**VIT_19s0015g01760, Photosystem I reaction center subunit V, chloroplastic in Vitis vinifera**

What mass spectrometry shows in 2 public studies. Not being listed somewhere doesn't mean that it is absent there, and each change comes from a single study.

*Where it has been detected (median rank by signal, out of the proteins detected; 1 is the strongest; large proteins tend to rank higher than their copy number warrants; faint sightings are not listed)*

* young leaf (Vitis vinifera with Grapevine red blotch virus): #38 of 2400 (1 study)
* young leaf: #51 of 2400 (1 study)
* leaf (Vitis vinifera with Grapevine red blotch virus): #96 of 3000 (1 study)
* leaf: #110 of 2900 (1 study)
* berry mesocarp: #310 of 1400 (1 study)
* leaf petiole: #1300 of 3900 (1 study)
* leaf petiole (Vitis vinifera with Grapevine red blotch virus): #1700 of 4000 (1 study)

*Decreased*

* berry mesocarp of Niagara Rosada grapevine; post-veraison vs pre-veraison: 2.2x (n=3)
* berry mesocarp of Niagara Rosada grapevine; post-veraison vs veraison: 2.1x (n=3)